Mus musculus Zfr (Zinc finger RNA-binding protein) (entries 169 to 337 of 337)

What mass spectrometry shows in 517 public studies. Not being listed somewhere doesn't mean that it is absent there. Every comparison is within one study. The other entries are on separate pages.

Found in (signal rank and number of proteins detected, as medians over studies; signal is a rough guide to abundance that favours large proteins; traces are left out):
- embryonic cerebral cortex | rank 2600 of 6200 (2 studies, 2400 to 2900)
- brown adipose tissue | rank 2600 of 6000 (3 studies, 2500 to 4000)
- lung | rank 2700 of 6500 (10 studies, middle half 2400 to 3200)
- pancreatic epithelial cells | rank 2500 of 5400 (1 study)
- T-cell blasts | rank 2200 of 4100 (1 study)
- lens | rank 1900 of 3200 (1 study)
- immortalized bone marrow-derived macrophages | rank 2400 of 5100 (3 studies, 1700 to 3400)
- small intestine | rank 2700 of 6000 (2 studies, 1900 to 3400)
- bone marrow inflammatory monocytes | rank 2800 of 6700 (1 study)
- MIN6 cells | rank 2600 of 5600 (2 studies, 2100 to 3200)
- forearm bone | rank 2800 of 6400 (1 study)
- pericytes | rank 2500 of 5000 (1 study)
- KPK cells | rank 2100 of 3700 (1 study)
- calvarial osteoblasts | rank 2500 of 4800 (1 study)
- thoracic aorta | rank 3200 of 7900 (1 study)
- dorsal root ganglion | rank 3200 of 7900 (3 studies, 2200 to 3500)
- hematopoietic progenitor cells | rank 3000 of 6600 (1 study)
- gonadal adipose tissue | rank 2900 of 6400 (1 study)
- blastocyst | rank 2400 of 4400 (3 studies, 1800 to 3900)
- muscle-tendon junction | rank 2100 of 3400 (1 study)
- liver | rank 2800 of 5700 (48 studies, middle half 2000 to 3400)
- left atrium | rank 2700 of 5500 (1 study)
- pancreatic cancer cells | rank 3100 of 7100 (1 study)
- C2C12 cells | rank 2900 of 6100 (2 studies, 2800 to 3000)
- intestinal organoids | rank 2700 of 5300 (2 studies, 2300 to 3200)
- small cell lung cancer cells | rank 2900 of 5700 (1 study)
- heart | rank 2800 of 5400 (8 studies, middle half 2400 to 3200)
- BV-2 cells | rank 3000 of 6200 (3 studies, 1400 to 3200)
- immortalized macrophages | rank 2700 of 4900 (1 study)
- subcutaneous white adipose tissue | rank 3200 of 7100 (2 studies, 3200 to 3300)
- preosteoclasts | rank 2900 of 5600 (1 study)
- cultured microglia | rank 3300 of 7000 (1 study)
- lineage-negative bone marrow cells | rank 2500 of 4000 (1 study)
- left ventricle | rank 2800 of 4900 (1 study)
- intestinal epithelial cells | rank 3400 of 7300 (1 study)
- mast cells | rank 3200 of 6600 (1 study)
- femur | rank 3100 of 6200 (1 study)
- pancreas | rank 2900 of 5300 (2 studies, 1600 to 4200)
- calvaria | rank 2700 of 4600 (1 study)
- osteoclasts | rank 2300 of 3400 (1 study)
- lung neutrophils | rank 2600 of 4200 (1 study)
- fetal liver HSPCs | rank 2500 of 3800 (1 study)
- Paneth cells (Mus musculus with Salmonella enterica) | rank 2700 of 4600 (1 study)
- colon | rank 3800 of 8800 (3 studies, 3400 to 5000)
- alveolar type 2 cells | rank 2500 of 3700 (1 study)
- proximal colon | rank 3100 of 5900 (1 study)
- ileum | rank 3200 of 6100 (1 study)
- tendon | rank 2500 of 3600 (1 study)
- kidney | rank 3300 of 6600 (13 studies, middle half 2800 to 3700)
- cultured hippocampal neurons | rank 2700 of 4400 (1 study)
- paw skin | rank 3400 of 6900 (2 studies, 3100 to 3700)
- pelvis | rank 3200 of 6100 (1 study)
- distal colon | rank 3200 of 6000 (1 study)
- right ventricle | rank 3000 of 5100 (1 study)
- Paneth cells | rank 2800 of 4600 (1 study)
- sciatic nerve | rank 3600 of 7000 (3 studies, 3400 to 4000)
- stomach | rank 3700 of 7700 (3 studies, 2500 to 4000)
- peritoneal macrophages | rank 3500 of 6800 (1 study)
- activated splenocytes | rank 3100 of 5000 (1 study)
- intestine | rank 3800 of 7800 (2 studies, 3300 to 4400)
- right atrium | rank 3300 of 5500 (2 studies, 2800 to 3900)
- adipose tissue | rank 3600 of 6500 (1 study)
- skeletal muscle | rank 3400 of 5200 (4 studies, 2100 to 5400)
- splenic red pulp macrophages | rank 3900 of 6400 (1 study)
- epididymal white adipose tissue | rank 3800 of 6100 (2 studies, 3200 to 4300)
- Hoxb8-derived macrophages | rank 3500 of 5100 (2 studies, 3000 to 4000)
- midbrain | rank 3500 of 5100 (1 study)

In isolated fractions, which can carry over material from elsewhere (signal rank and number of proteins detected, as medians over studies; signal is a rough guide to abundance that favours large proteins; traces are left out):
- forebrain excitatory neurons, nucleus | rank 48 of 2100 (1 study)
- brain, pericentric heterochromatin | rank 58 of 2800 (1 study)
- brain, nucleus | rank 84 of 3100 (1 study)
- liver, nucleus | rank 120 of 2800 (1 study)
- testis, 80S ribosomes | rank 120 of 1300 (1 study)
- embryonic fibroblasts, chromatin gradient fraction 4 | rank 200 of 1900 (1 study)
- pluripotent stem cells, chromatin | rank 350 of 5600 (1 study)
- early differentiated embryonic stem cells, chromatin | rank 320 of 4200 (1 study)
- embryonic stem cells, chromatin | rank 300 of 3400 (6 studies, 200 to 1200)
- liver, pericentric heterochromatin | rank 260 of 2100 (1 study)
- embryonic fibroblasts, chromatin gradient fraction 5 | rank 150 of 570 (1 study)
- epiblast stem cells, chromatin | rank 420 of 4000 (1 study)
- embryonic stem cells, nuclear extract | rank 420 of 3200 (2 studies, 340 to 510)
- embryonic fibroblasts, chromatin gradient fraction 3 | rank 250 of 990 (1 study)
- iKras PDAC cells, RNA-bound proteins (OOPS interface) | rank 410 of 2200 (1 study)
- embryonic fibroblasts, chromatin gradient fraction 2 | rank 410 of 1900 (1 study)
- retina, membranes | rank 660 of 4200 (1 study)
- pachytene/diplotene/diakinesis spermatocytes, chromatin | rank 490 of 2000 (1 study)
- leptotene/zygotene spermatocytes, chromatin | rank 440 of 1700 (1 study)
- mesothelial cells, membranes | rank 1200 of 6000 (1 study)
- embryonic stem cells, nucleus | rank 1000 of 4200 (3 studies, 120 to 1100)
- stem cells, chromatin | rank 1100 of 4600 (1 study)
- cerebral cortex, synaptoneurosomes | rank 1500 of 8600 (1 study)
- C2C12 cells, nucleus | rank 1400 of 5800 (1 study)
- bone marrow, cytoplasm | rank 1600 of 8000 (1 study)
- heart left ventricle, soluble fraction | rank 1500 of 5500 (1 study)

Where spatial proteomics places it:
- nucleus, non-chromatin | E14TG2a cells
- nucleus | liver

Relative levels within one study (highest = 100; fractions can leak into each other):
- brain 100, liver 70, kidney 49
- microglia 100, BV-2 cells 19, cultured microglia 14
- brain 100, small intestine 69, spleen 62, large intestine 60, down to heart 25
- dorsal spinal cord 100, dorsal root ganglion 46, paw skin 38, sciatic nerve 33
- fractions of neural stem cells: nucleus 100, cytosol 24, whole 20

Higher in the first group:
- trametinib plus nintedanib (3 days) vs untreated — secreted proteins in concentrated culture supernatant of mouse 9091 pancreatic cancer cells — 1.8x (n=3)
- trametinib plus nintedanib (7 days) vs untreated — secreted proteins in concentrated culture supernatant of mouse 9091 pancreatic cancer cells — 2.2x (n=3)
- activated vs naive — primary B cells from mouse lymph nodes — 1.8x (n=3)
- anti-CD40 + IL-4 (40 h) vs naive — B cells purified from lymph nodes of adult C57BL/6 mice — 1.5x (n=3)
- anti-IgM + IL-4 (40 h) vs naive — B cells purified from lymph nodes of adult C57BL/6 mice — 1.7x (n=3)
- blastocyst vs full-grown oocyte — blastocysts from C57BL/6J female x PWK/PhJ male mice, cultured in vitro from 8-cell embryos vs full-grown oocytes of C57BL/6J female mice — quantified only in Blastocyst (n=2)
- CMTR1 conditional knockout (Emx1-Cre) vs wild type — hippocampus of 10-week-old male mice — 1.3x (n=4)
- LPS (6 h) vs untreated — immortalized mouse macrophages (wild type) — 1.6x (n=3)
- Apc/Smad4 intestinal cancer cachexia vs wild-type littermates, females — liver of C57BL/6N-background mice — 1.6x (n=2)
- 4F mini-oocytes (day 21) vs in vivo fully grown oocytes — oocyte-like cells (mini-oocytes) induced in culture from mouse embryonic stem cells vs fully grown oocytes collected from ovaries of mice — 7.9x (n=3)
- 8F mini-oocytes (day 21) vs in vivo fully grown oocytes — oocyte-like cells (mini-oocytes) induced in culture from mouse embryonic stem cells vs fully grown oocytes collected from ovaries of mice — 4.6x (n=3)
- valinomycin with oleic acid vs valinomycin alone — mouse NIH-3T3 fibroblasts — 2x (n=3)
- cycloheximide vs control — mouse NIH/3T3 fibroblasts — 1.7x (n=4)
- Pkp2 conditional knockout vs control — right ventricle of mice — 1.5x (n=5)

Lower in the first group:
- Lactobacillus reuteri lysate vs untreated, day 8 of differentiation — 3T3-L1 adipocytes differentiated in culture — 2x (n=4)
- DSS colitis day 10 vs healthy — decellularized extracellular matrix of colon from mice — 2.1x (n=5)
- day 3 vs day 0 of reprogramming, wild-type — mouse embryonic fibroblasts and early iPSC colonies during reprogramming with Yamanaka factors — 1.9x (n=3)
- day 3 vs day 0 of reprogramming, CYLD-deficient — mouse embryonic fibroblasts and early iPSC colonies during reprogramming with Yamanaka factors — 1.6x (n=3)
- day 4 neutrophils vs day 0 progenitors, control cells — neutrophils differentiated from mouse Hoxb8 cells for 4 days vs mouse Hoxb8 cell-derived progenitors, before differentiation — 3.5x (n=3)
- 4 weeks vs 1 week of age — kidney of C57BL/6J mice — 1.6x (n=10)
- postnatal day 1 vs embryonic day 15.5, wild type — whole lenses of postnatal day 1 C57BL/6J mice vs whole lenses of embryonic day 15.5 C57BL/6J mice — 1.4x (n=3)
- valinomycin vs vehicle — mouse NIH-3T3 fibroblasts — 2.6x (n=3)
- postnatal day 15 vs day 10 — oocytes isolated from mouse ovaries — 2x (n=6)
- beta-cell Vps41 knockout vs floxed control — pancreatic islets of female mice — 1.5x (n=3)

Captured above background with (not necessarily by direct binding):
- UV cross-linked vs non-cross-linked, wild type — RNA-bound peptides from brain cells of 12-week-old wild-type and R6/2 Huntington's disease model mice — 40x (n=5)
- UV cross-linked vs non-cross-linked, R6/2 model — RNA-bound peptides from brain cells of 12-week-old wild-type and R6/2 Huntington's disease model mice — 23x (n=5)
- MECP2 BioID pull-down vs luciferase BioID control — BioID streptavidin pull-downs from cultured mouse cortical neurons — 8.3x (n=3)
- BirA*-Roquin-1 pull-down vs BirA* alone — streptavidin pull-downs of BirA*-fusion proximity labeling in mouse embryonic fibroblasts (MEFs) — 5.1x (n=4)
- Klf2 pull-down vs control pull-down — nuclear extracts of mouse embryonic stem cells incubated with beads — 2.2x (n=2, technical repeats)
- SPIC-GFP pull-down vs wild-type control pull-down, 2i inhibitors and LIF for 3 days — anti-GFP pull-downs from nuclear extracts of mouse E14 embryonic stem cells — 3.1x (n=3)
- EU-labelled vs no-EU control, 0 h of NANOG degradation — EU-RNA click-chemistry pull-downs from mouse embryonic stem cells — 5.6x (n=3)
- EU-labelled vs no-EU control, 2 h of NANOG degradation — EU-RNA click-chemistry pull-downs from mouse embryonic stem cells — 2.4x (n=3)
- EU-labelled vs no-EU control, 6 h of NANOG degradation — EU-RNA click-chemistry pull-downs from mouse embryonic stem cells — 2.9x (n=3)
- anti-PER2 immunoprecipitation vs IgG control, wild-type extract — immunoprecipitates from liver nuclear extracts of mice — 2.2x (n=2)
- anti-PER2 immunoprecipitation from wild-type vs Per1/2 knockout extract — immunoprecipitates from liver nuclear extracts of mice — 2x (n=2)
- BMAL1 pull-down vs IgG control, ZT7 — chromatin immunoprecipitates from formaldehyde-crosslinked lung of C57BL/6N mice — 2x (n=3)
- wild-type SFPQ pull-down vs empty vector — co-immunoprecipitations from mouse N2A cells expressing HA-tagged human SFPQ variants or empty vector — 3.7x (n=4)
- altSFPQ pull-down vs empty vector — co-immunoprecipitations from mouse N2A cells expressing HA-tagged human SFPQ variants or empty vector — 3.9x (n=4)
- NLS-truncated SFPQ pull-down vs empty vector — co-immunoprecipitations from mouse N2A cells expressing HA-tagged human SFPQ variants or empty vector — 3.2x (n=4)
- wild-type SFPQ pull-down vs empty vector, both under oxidative stress — co-immunoprecipitations from mouse N2A cells expressing HA-tagged human SFPQ variants or empty vector — 2.3x (n=4)
- Biotin-pd7SK pull-down vs scrambled Biotin-scr control — streptavidin pull-downs with biotinylated RNA oligonucleotides from lysate of mouse NSC-34 cells — 7.4x (n=3)
- poly(A:U) vs poly(U) — nucleic acid affinity pull-downs from lysates of mouse RAW 264.7 macrophages — 89x (n=4)
- PP1γ antibody pull-down vs IgG control — anti-PP1γ immunoprecipitation from testis of adult C57BL/6 mice — quantified only in PP1γ IP (n=3)

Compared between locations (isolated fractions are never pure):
- GFP-positive interneurons vs GFP-negative cells, both from sham mice — Mus musculus — 1.6x higher (n=6)
- GFP-positive interneurons vs GFP-negative cells, both sham — Mus musculus — 1.9x higher (n=6)
- dentate gyrus granule cells vs CA pyramidal cells — Mus musculus — 1.6x higher (n=2)
- dorsal spinal cord vs dorsal root ganglia — Mus musculus — 2.2x higher (n=6)
- kidney vs brain — Mus musculus — 2.1x lower (n=2)
- kidney vs brain — Mus musculus — 1.8x lower (n=2)
- kidney vs liver, ZT4 — Mus musculus nuclear extract — 2.1x lower (n=3)
- liver vs brain — Mus musculus — 1.4x lower (n=2)
- liver vs brain — Mus musculus — 1.5x lower (n=2)
- lung vs liver, ZT7 — Mus musculus nuclear extract — 2.2x lower (n=3)
- nucleus vs whole cell input — mouse neural stem cells — 5x higher (n=4)
- nucleus vs cytosol — mouse neural stem cells — 4.2x higher (n=4)
- outer nuclear layer vs photoreceptor segments, in control mice — Mus musculus — 12x higher (n=6)
- TIS vs parental cell lysate — Mus musculus T-cell blasts — 5.6x higher (n=3)
- exosomes vs parental cell lysate — Mus musculus T-cell blasts — 2.6x higher (n=3)

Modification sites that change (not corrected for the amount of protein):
- S1054 phosphorylation (O88532): insulin (100 nM, 10 min) vs no insulin, in control cells — mouse 3T3-L1 adipocytes differentiated in culture — 1.8x higher (n=6)
- S1054 phosphorylation (O88532): insulin (100 nM, 10 min) vs no insulin, in dexamethasone-treated cells — mouse 3T3-L1 adipocytes differentiated in culture — 1.8x higher (n=4)
- S1054 phosphorylation (O88532): insulin (100 nM, 10 min) vs no insulin, in MPQ-treated cells — mouse 3T3-L1 adipocytes differentiated in culture — 1.9x higher (n=4)
- S1054 phosphorylation (O88532): insulin (100 nM, 10 min) vs no insulin, in antimycin A-treated cells — mouse 3T3-L1 adipocytes differentiated in culture — 1.6x higher (n=4)
- S1054 phosphorylation (O88532): chronic insulin vs untreated, both insulin-stimulated — mouse 3T3-L1 adipocytes differentiated in culture — 2.2x lower (n=4)
- S1054 phosphorylation (O88532): ruxolitinib and EPO vs EPO alone, wild-type JAK2 — mouse Ba/F3 pro-B cells expressing JAK2 — 1.8x lower (n=4)
- S1054 phosphorylation (O88532): HBSS starvation (1 h) vs fed DMEM, in ULK1-re-expressing cells — ULK1/ULK2 double knockout mouse embryonic fibroblasts — 1.5x lower (n=5)
- S1054 phosphorylation (O88532): 4OHT induction of cRAF-ErT2 (2 h) vs non-induced, both with DMSO — Erk1-knockout, Erk2-null mouse embryonic stem cells expressing analogue-sensitive Erk2 Q103A and inducible cRAF-ErT2 — 1.7x higher (n=3)
- S1054 phosphorylation (O88532): 1-NM-PP1 vs DMSO pretreatment, both with 4OHT induction — Erk1-knockout, Erk2-null mouse embryonic stem cells expressing analogue-sensitive Erk2 Q103A and inducible cRAF-ErT2 — 1.6x lower (n=3)
- S1054 phosphorylation (O88532): pilocarpine-induced status epilepticus vs mock treatment, both 4 h after, diazepam given to both — hippocampus of adult male C57BL/6N mice — 1.9x higher (n=4)
- S1054 phosphorylation (O88532): AgRP neuron-activating transgene vs control genotype, both with intact Npy, 4 h stimulation — liver of mice — 2.4x higher (n=6)